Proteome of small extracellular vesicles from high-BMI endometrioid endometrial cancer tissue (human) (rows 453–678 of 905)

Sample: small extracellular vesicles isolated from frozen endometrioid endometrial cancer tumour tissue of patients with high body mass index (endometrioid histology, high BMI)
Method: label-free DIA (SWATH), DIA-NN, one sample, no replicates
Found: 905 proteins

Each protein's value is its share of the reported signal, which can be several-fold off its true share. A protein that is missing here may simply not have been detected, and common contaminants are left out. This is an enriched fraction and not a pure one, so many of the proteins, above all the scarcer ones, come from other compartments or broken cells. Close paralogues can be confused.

gene name,description,share (%),usual location
SUSD2,Sushi domain-containing protein 2,0.027,cell membrane
ANXA7,Annexin A7,0.027,
DDOST,Dolichyl-diphosphooligosaccharide--protein glycosyltransferase 48 kDa subunit,0.027,endoplasmic reticulum
SLC35B2,Adenosine 3'-phospho 5'-phosphosulfate transporter 1,0.027,Golgi
FASN,Fatty acid synthase,0.026,cytoplasm and melanosome
PSMD13,26S proteasome non-ATPase regulatory subunit 13,0.026,
APRT,Adenine phosphoribosyltransferase,0.026,cytoplasm
GPRC5C,G-protein coupled receptor family C group 5 member C,0.026,cell membrane and cytoplasmic vesicle membrane
HNRNPM,Heterogeneous nuclear ribonucleoprotein M,0.025,nucleus and nucleolus
ATP5PD,"ATP synthase peripheral stalk subunit d, mitochondrial",0.025,mitochondrion
NID1,Nidogen-1,0.025,secreted and extracellular space
SAMHD1,Deoxynucleoside triphosphate triphosphohydrolase SAMHD1,0.025,nucleus and chromosome
TIMP1,Metalloproteinase inhibitor 1,0.025,secreted
S100A16,Protein S100-A16,0.025,nucleus and nucleolus
RPSA,Small ribosomal subunit protein uS2,0.025,cell membrane and cytoplasm
PML,Protein PML,0.025,nucleus and nucleoplasm
RPL36A,Large ribosomal subunit protein eL42,0.025,cytoplasm
ATP2A2,Sarcoplasmic/endoplasmic reticulum calcium ATPase 2,0.025,endoplasmic reticulum and sarcoplasmic reticulum membrane
ITGA6,Integrin alpha-6,0.025,cell membrane
ERGIC1,Endoplasmic reticulum-Golgi intermediate compartment protein 1,0.025,endoplasmic reticulum and Golgi
JCHAIN,Immunoglobulin J chain,0.025,secreted
UBA1,Ubiquitin-like modifier-activating enzyme 1,0.025,cytoplasm and mitochondrion
ERP29,Endoplasmic reticulum resident protein 29,0.025,endoplasmic reticulum and melanosome
PEBP1,Phosphatidylethanolamine-binding protein 1,0.025,cytoplasm
SEPTIN2,Septin-2,0.025,cytoplasm and cytoskeleton
MCCC2,"Methylcrotonoyl-CoA carboxylase beta chain, mitochondrial",0.024,mitochondrion
EHD4,EH domain-containing protein 4,0.024,early endosome membrane and recycling endosome membrane
LRP1,Prolow-density lipoprotein receptor-related protein 1,0.024,cell membrane and membrane
MYO1B,Unconventional myosin-Ib,0.024,
ECE1,Endothelin-converting enzyme 1,0.024,cell membrane
RPL34,Large ribosomal subunit protein eL34,0.024,cytoplasm and cytosol
SNRPD3,Small nuclear ribonucleoprotein Sm D3,0.024,cytoplasm and cytosol
HNRNPK,Heterogeneous nuclear ribonucleoprotein K,0.024,cytoplasm and nucleus
ALDH1A1,Aldehyde dehydrogenase 1A1,0.024,cytoplasm and cytosol
GNAS,Guanine nucleotide-binding protein G(s) subunit alpha isoforms short,0.023,
SRI,Sorcin,0.023,cytoplasm and sarcoplasmic reticulum membrane
CANX,Calnexin,0.023,endoplasmic reticulum and mitochondrion
VAMP8,Vesicle-associated membrane protein 8,0.023,lysosome and early endosome membrane
EEF1G,Elongation factor 1-gamma,0.023,
COPG1,Coatomer subunit gamma-1,0.023,cytoplasm and Golgi
FSCN1,Fascin,0.023,cytoplasm and cytosol
CYFIP1,Cytoplasmic FMR1-interacting protein 1,0.022,cytoplasm and perinuclear region
TPP1,Tripeptidyl-peptidase 1,0.022,lysosome and melanosome
UBR4,E3 ubiquitin-protein ligase UBR4,0.022,cytoplasm and cytoskeleton
MYOF,Myoferlin,0.022,cell membrane and nucleus
ARHGAP1,Rho GTPase-activating protein 1,0.022,cytoplasm
NUP210,Nuclear pore membrane glycoprotein 210,0.022,nucleus and nuclear pore complex
NUMA1,Nuclear mitotic apparatus protein 1,0.022,nucleus and nucleoplasm
SERPINH1,Serpin H1,0.021,endoplasmic reticulum
CTNNB1,Catenin beta-1,0.021,cytoplasm and nucleus
CAPZB,F-actin-capping protein subunit beta,0.021,
STAT1,Signal transducer and activator of transcription 1-alpha/beta,0.021,cytoplasm and nucleus
SF3B3,Splicing factor 3B subunit 3,0.021,nucleus
PSMD12,26S proteasome non-ATPase regulatory subunit 12,0.021,
SFN,14-3-3 protein sigma,0.021,cytoplasm and nucleus
CAND1,Cullin-associated NEDD8-dissociated protein 1,0.021,cytoplasm and nucleus
CPD,Carboxypeptidase D,0.021,cell membrane
ATP6V1A,V-type proton ATPase catalytic subunit A,0.021,cytoplasm and cytosol
EIF3L,Eukaryotic translation initiation factor 3 subunit L,0.02,cytoplasm
ANXA11,Annexin A11,0.02,cytoplasm and melanosome
TKT,Transketolase,0.02,
PTGES3,Prostaglandin E synthase 3,0.02,cytoplasm
ALDH9A1,4-trimethylaminobutyraldehyde dehydrogenase,0.02,cytoplasm and cytosol
ELAPOR1,Endosome/lysosome-associated apoptosis and autophagy regulator 1,0.02,cell membrane and late endosome membrane
HSPA4,Heat shock 70 kDa protein 4,0.02,cytoplasm
RARS1,"Arginine--tRNA ligase, cytoplasmic",0.02,cytoplasm and cytosol
TMSB4X,Thymosin beta-4,0.02,cytoplasm and cytoskeleton
ALDH16A1,Aldehyde dehydrogenase family 16 member A1,0.02,
VPS4B,Vacuolar protein sorting-associated protein 4B,0.02,late endosome membrane
ASAH1,Acid ceramidase,0.02,lysosome and secreted
SPTA1,"Spectrin alpha chain, erythrocytic 1",0.02,cytoplasm and cytoskeleton
EFTUD2,116 kDa U5 small nuclear ribonucleoprotein component,0.019,nucleus
TM9SF2,Transmembrane 9 superfamily member 2,0.019,endosome membrane and Golgi
IGFBP7,Insulin-like growth factor-binding protein 7,0.019,secreted
MPO,Myeloperoxidase,0.019,lysosome
HK1,Hexokinase-1,0.019,mitochondrion and cytoplasm
ERLIN2,Erlin-2,0.019,endoplasmic reticulum
LAMA2,Laminin subunit alpha-2,0.019,secreted and extracellular space
ACLY,ATP-citrate synthase,0.019,cytoplasm and cytosol
NNT,"NAD(P) transhydrogenase, mitochondrial",0.019,mitochondrion
SNRPD2,Small nuclear ribonucleoprotein Sm D2,0.019,cytoplasm and cytosol
FTH1,Ferritin heavy chain,0.018,cytoplasm and lysosome
RAB5C,Ras-related protein Rab-5C,0.018,cell membrane and early endosome membrane
RAB1B,Ras-related protein Rab-1B,0.018,cytoplasm and membrane
RPS25,Small ribosomal subunit protein eS25,0.018,cytoplasm
AP2M1,AP-2 complex subunit mu,0.018,cell membrane and membrane
ELANE,Neutrophil elastase,0.018,cytoplasmic vesicle and phagosome
UGP2,UTP--glucose-1-phosphate uridylyltransferase,0.018,cytoplasm
RAD50,DNA repair protein RAD50,0.018,nucleus and chromosome
AP2B1,AP-2 complex subunit beta,0.018,cell membrane and membrane
TPM1,Tropomyosin alpha-1 chain,0.018,cytoplasm and cytoskeleton
HPX,Hemopexin,0.017,secreted
SYNCRIP,Heterogeneous nuclear ribonucleoprotein Q,0.017,cytoplasm and microsome
NPEPPS,Puromycin-sensitive aminopeptidase,0.017,cytoplasm and cytosol
DBI,Acyl-CoA-binding protein,0.017,endoplasmic reticulum and Golgi
EIF4A3,Eukaryotic initiation factor 4A-III,0.017,nucleus and cytoplasm
RAB7A,Ras-related protein Rab-7a,0.017,cytoplasmic vesicle and phagosome membrane
ATP1B1,Sodium/potassium-transporting ATPase subunit beta-1,0.017,cell membrane and apical cell membrane
YIPF6,Protein YIPF6,0.017,Golgi
PDCD6IP,Programmed cell death 6-interacting protein,0.017,cytoplasm and cytosol
CSNK2B,Casein kinase II subunit beta,0.016,nucleus
MT-CO2,Cytochrome c oxidase subunit 2,0.016,mitochondrion
MYH14,Myosin-14,0.016,
TAGLN2,Transgelin-2,0.016,
EIF3E,Eukaryotic translation initiation factor 3 subunit E,0.016,
PURA,Transcriptional activator protein Pur-alpha,0.016,nucleus
BASP1,Brain acid soluble protein 1,0.016,cell membrane and cell projection
HYOU1,Hypoxia up-regulated protein 1,0.016,endoplasmic reticulum
RPL24,Large ribosomal subunit protein eL24,0.016,cytoplasm
CYB5R3,NADH-cytochrome b5 reductase 3,0.016,endoplasmic reticulum and mitochondrion
TM9SF3,Transmembrane 9 superfamily member 3,0.016,membrane
GCN1,Stalled ribosome sensor GCN1,0.016,cytoplasm
GLG1,Golgi apparatus protein 1,0.016,Golgi and cytoplasm
PSME2,Proteasome activator complex subunit 2,0.016,
PSMC1,26S proteasome regulatory subunit 4,0.015,cytoplasm and nucleus
ASRGL1,Isoaspartyl peptidase/L-asparaginase,0.015,cytoplasm
RPS24,Small ribosomal subunit protein eS24,0.015,cytoplasm and nucleus
PFKP,"ATP-dependent 6-phosphofructokinase, platelet type",0.015,cytoplasm
AKR1A1,Aldo-keto reductase family 1 member A1,0.015,cytoplasm and cytosol
HNRNPH1,Heterogeneous nuclear ribonucleoprotein H,0.015,nucleus and nucleoplasm
PRKACA,cAMP-dependent protein kinase catalytic subunit alpha,0.015,cytoplasm and cell membrane
DNAJA2,DnaJ homolog subfamily A member 2,0.015,membrane
HADHA,"Trifunctional enzyme subunit alpha, mitochondrial",0.015,mitochondrion
HSPA2,Heat shock-related 70 kDa protein 2,0.015,cytoplasm and cytoskeleton
RPS15,Small ribosomal subunit protein uS19,0.015,cytoplasm
MX2,Interferon-induced GTP-binding protein Mx2,0.015,cytoplasm and nucleus
CAPZA2,F-actin-capping protein subunit alpha-2,0.015,
COPS4,COP9 signalosome complex subunit 4,0.015,cytoplasm and nucleus
PDCD6,Programmed cell death protein 6,0.015,endoplasmic reticulum and cytoplasmic vesicle
AKR1B1,Aldo-keto reductase family 1 member B1,0.015,cytoplasm
TMEM33,Transmembrane protein 33,0.015,endoplasmic reticulum and melanosome
RAB10,Ras-related protein Rab-10,0.014,cytoplasmic vesicle membrane and Golgi
TTR,Transthyretin,0.014,secreted and cytoplasm
GSR,"Glutathione reductase, mitochondrial",0.014,mitochondrion and cytoplasm
CTSZ,Cathepsin Z,0.014,lysosome
TMED4,Transmembrane emp24 domain-containing protein 4,0.014,endoplasmic reticulum
PGRMC2,Membrane-associated progesterone receptor component 2,0.014,membrane and nucleus
TRIM28,Transcription intermediary factor 1-beta,0.014,nucleus
SQSTM1,Sequestosome-1,0.014,cytoplasmic vesicle and autophagosome
DKC1,H/ACA ribonucleoprotein complex subunit DKC1,0.014,nucleus and nucleolus
GSTO1,Glutathione S-transferase omega-1,0.014,cytoplasm and cytosol
TXNDC5,Thioredoxin domain-containing protein 5,0.014,endoplasmic reticulum
ALDH3A2,Aldehyde dehydrogenase family 3 member A2,0.014,microsome membrane and endoplasmic reticulum
F11R,Junctional adhesion molecule A,0.014,cell junction and tight junction
GGH,Gamma-glutamyl hydrolase,0.014,secreted and extracellular space
RRAS,Ras-related protein R-Ras,0.014,cell membrane
CTSG,Cathepsin G,0.014,cell membrane and cytoplasmic granule
HSD17B12,Very-long-chain 3-oxoacyl-CoA reductase,0.014,endoplasmic reticulum
SF3B1,Splicing factor 3B subunit 1,0.014,nucleus
COLGALT1,Procollagen galactosyltransferase 1,0.013,endoplasmic reticulum
RPS14,Small ribosomal subunit protein uS11,0.013,cytoplasm and nucleus
CD63,CD63 antigen,0.013,cell membrane and lysosome
SF3A1,Splicing factor 3A subunit 1,0.013,nucleus
HLA-DQB1,"HLA class II histocompatibility antigen, DQ beta 1 chain",0.013,cell membrane and endoplasmic reticulum
VWF,von Willebrand factor,0.013,secreted and extracellular space
EIF5A,Eukaryotic translation initiation factor 5A-1,0.013,cytoplasm and nucleus
RPN2,Dolichyl-diphosphooligosaccharide--protein glycosyltransferase subunit 2,0.013,endoplasmic reticulum
NUCB2,Nucleobindin-2,0.013,Golgi and membrane
CAPN1,Calpain-1 catalytic subunit,0.013,cytoplasm and cell membrane
TM9SF4,Transmembrane 9 superfamily member 4,0.013,membrane and Golgi
KPNB1,Importin subunit beta-1,0.013,cytoplasm and nucleus
PSMD2,26S proteasome non-ATPase regulatory subunit 2,0.013,
CORO1B,Coronin-1B,0.013,cytoplasm and cytoskeleton
PI4K2A,Phosphatidylinositol 4-kinase type 2-alpha,0.013,Golgi and membrane raft
RAB2A,Ras-related protein Rab-2A,0.013,endoplasmic reticulum and melanosome
C9,Complement component C9,0.013,secreted and target cell membrane
MARCKSL1,MARCKS-related protein,0.013,cytoplasm and cytoskeleton
PSMC2,26S proteasome regulatory subunit 7,0.013,cytoplasm
ATP6V1E1,V-type proton ATPase subunit E 1,0.013,apical cell membrane and cytoplasmic vesicle
SLC3A2,Amino acid transporter heavy chain SLC3A2,0.013,apical cell membrane and cell membrane
IGLV3-19,Immunoglobulin lambda variable 3-19,0.013,secreted and cell membrane
IQGAP1,Ras GTPase-activating-like protein IQGAP1,0.012,cell membrane and nucleus
IGHV3-74,Immunoglobulin heavy variable 3-74,0.012,secreted and cell membrane
SCCPDH,Saccharopine dehydrogenase-like oxidoreductase,0.012,
PSMD3,26S proteasome non-ATPase regulatory subunit 3,0.012,
PSMD1,26S proteasome non-ATPase regulatory subunit 1,0.012,
LCN2,Neutrophil gelatinase-associated lipocalin,0.012,secreted and cytoplasmic granule lumen
GAA,Lysosomal alpha-glucosidase,0.012,lysosome
CCAR2,Cell cycle and apoptosis regulator protein 2,0.012,nucleus and cytoplasm
RPL36,Large ribosomal subunit protein eL36,0.012,cytoplasm and cytosol
RAN,GTP-binding nuclear protein Ran,0.012,nucleus and cytoplasm
VPS35,Vacuolar protein sorting-associated protein 35,0.012,cytoplasm and membrane
LMNB2,Lamin-B2,0.012,nucleus
CTNNA1,Catenin alpha-1,0.012,cytoplasm and cytoskeleton
PSMD7,26S proteasome non-ATPase regulatory subunit 7,0.012,
BGN,Biglycan,0.012,secreted and extracellular space
CAB39,Calcium-binding protein 39,0.012,cytoplasm
PLOD1,"Procollagen-lysine,2-oxoglutarate 5-dioxygenase 1",0.012,rough endoplasmic reticulum membrane
CD74,HLA class II histocompatibility antigen gamma chain,0.012,cell membrane and endoplasmic reticulum
OLA1,Obg-like ATPase 1,0.012,cytoplasm and nucleus
SSR4,Translocon-associated protein subunit delta,0.011,endoplasmic reticulum
TXN,Thioredoxin,0.011,nucleus and cytoplasm
CTNND1,Catenin delta-1,0.011,cell junction and adherens junction
PRKAR2A,cAMP-dependent protein kinase type II-alpha regulatory subunit,0.011,cytoplasm and cell membrane
RTN4,Reticulon-4,0.011,endoplasmic reticulum and cell membrane
DDX1,ATP-dependent RNA helicase DDX1,0.011,nucleus and cytoplasm
CKAP4,Cytoskeleton-associated protein 4,0.011,endoplasmic reticulum and cell membrane
FKBP10,Peptidyl-prolyl cis-trans isomerase FKBP10,0.011,endoplasmic reticulum
ADAM10,Disintegrin and metalloproteinase domain-containing protein 10,0.011,cell membrane and Golgi
ALDH2,"Aldehyde dehydrogenase, mitochondrial",0.011,mitochondrion
MRE11,Double-strand break repair protein MRE11,0.011,nucleus and chromosome
SNRPD1,Small nuclear ribonucleoprotein Sm D1,0.011,cytoplasm and cytosol
TYMP,Thymidine phosphorylase,0.011,
ATP5PO,"ATP synthase peripheral stalk subunit OSCP, mitochondrial",0.011,mitochondrion
SLC2A1,"Solute carrier family 2, facilitated glucose transporter member 1",0.011,cell membrane and melanosome
IGHA2,Immunoglobulin heavy constant alpha 2,0.011,secreted and cell membrane
PAICS,Bifunctional phosphoribosylaminoimidazole carboxylase/phosphoribosylaminoimidazole succinocarboxamide synthetase,0.011,
GLB1,Beta-galactosidase,0.01,lysosome and cytoplasm
LASP1,LIM and SH3 domain protein 1,0.01,cytoplasm and cell cortex
PSMB5,Proteasome subunit beta type-5,0.01,cytoplasm and nucleus
EEF1D,Elongation factor 1-delta,0.01,nucleus
RSL1D1,Ribosomal L1 domain-containing protein 1,0.01,nucleus and nucleolus
RACK1,Small ribosomal subunit protein RACK1,0.01,cell membrane and cytoplasm
PPP1CB,Serine/threonine-protein phosphatase PP1-beta catalytic subunit,0.01,cytoplasm and nucleus
PRDX3,"Thioredoxin-dependent peroxide reductase, mitochondrial",0.01,mitochondrion and cytoplasm
KNG1,Kininogen-1,0.01,secreted and extracellular space
ITIH2,Inter-alpha-trypsin inhibitor heavy chain H2,0.01,secreted
HEXB,Beta-hexosaminidase subunit beta,0.01,lysosome and cytoplasmic vesicle
NPM1,Nucleophosmin,0.0099,nucleus and nucleolus
NPC2,NPC intracellular cholesterol transporter 2,0.0099,secreted and endoplasmic reticulum
NECTIN2,Nectin-2,0.0099,cell membrane
PFKL,"ATP-dependent 6-phosphofructokinase, liver type",0.0098,cytoplasm
PGLS,6-phosphogluconolactonase,0.0098,cytoplasm
MOGS,Mannosyl-oligosaccharide glucosidase,0.0097,endoplasmic reticulum
APOA4,Apolipoprotein A-IV,0.0097,secreted
SELENBP1,Methanethiol oxidase,0.0096,nucleus and cytoplasm